Title: LOC_Os03g57760, 25.3 kDa vesicle transport protein, putative, expressed in Oryza sativa [Q852J3]

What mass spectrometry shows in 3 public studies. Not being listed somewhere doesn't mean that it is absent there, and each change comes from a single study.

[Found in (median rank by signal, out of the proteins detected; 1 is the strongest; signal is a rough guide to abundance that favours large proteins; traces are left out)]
- leaf | #2000 of 4500 (2 studies, 1300 to 2700)
- shoot | #2200 of 4300 (1 study)
- shoot (Oryza sativa with Rhizoctonia solani) | #2300 of 4300 (1 study)